**Gallus gallus KDM5A, [Histone H3]-trimethyl-L-lysine(4) demethylase**

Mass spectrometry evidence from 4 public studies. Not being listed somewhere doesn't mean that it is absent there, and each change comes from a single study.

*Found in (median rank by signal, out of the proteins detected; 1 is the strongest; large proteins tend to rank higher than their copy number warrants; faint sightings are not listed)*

- midbrain	#2700 of 5800 (1 study)
- DT40 cells	#3100 of 6100 (1 study)
- chondrogenic micromass culture	#4100 of 5900 (1 study)

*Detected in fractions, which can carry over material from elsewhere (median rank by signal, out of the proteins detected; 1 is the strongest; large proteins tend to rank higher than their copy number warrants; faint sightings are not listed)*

- DT40 cells, chromatin	#1200 of 4200 (1 study)

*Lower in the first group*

- day 15 vs day 1 of chondrogenic culture — chondrogenic micromass cultures from chicken embryonic limb bud chondroprogenitor cells — 2.2-fold (n=3)
- day 6 vs day 1 of chondrogenic culture — chondrogenic micromass cultures from chicken embryonic limb bud chondroprogenitor cells — 2.7-fold (n=3)